# Human HCT116 lysate proteins captured by BOLD-100–albumin beads, with and without competing free drug

BOLD-100 (KP1339) is a ruthenium(III) anticancer drug that binds tightly to serum albumin. To find its protein partners, the drug–albumin adduct was held on magnetic beads via anti-albumin antibodies and incubated with native lysate of HCT116 colorectal carcinoma cells. In the competitive arm, the lysate was first pre-incubated with 50 µM free BOLD-100 to occupy selective binding sites. Proteins recovered better without the competitor are therefore candidate selective interactors.

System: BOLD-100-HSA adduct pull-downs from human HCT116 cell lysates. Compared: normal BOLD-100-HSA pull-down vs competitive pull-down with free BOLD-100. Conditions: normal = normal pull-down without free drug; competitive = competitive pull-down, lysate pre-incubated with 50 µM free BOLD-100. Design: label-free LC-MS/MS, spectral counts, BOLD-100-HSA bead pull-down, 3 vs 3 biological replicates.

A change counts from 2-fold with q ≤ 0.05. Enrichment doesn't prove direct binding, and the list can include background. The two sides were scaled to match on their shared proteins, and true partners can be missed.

Of 863 proteins compared, 1 was enriched.

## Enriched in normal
symbol	accession	description	factor	same_direction_in
GTF2I	P78347	General transcription factor II-I	9×	3/3

General transcription factor II-I (GTF2I) is recovered much more strongly without competing drug. GTF2I binds the promoter of the ER chaperone HSPA5 (GRP78), whose down-modulation is a known effect of BOLD-100. Binding was tested in cell lysate at 4 °C, so it shows a potential interaction rather than target engagement in living cells.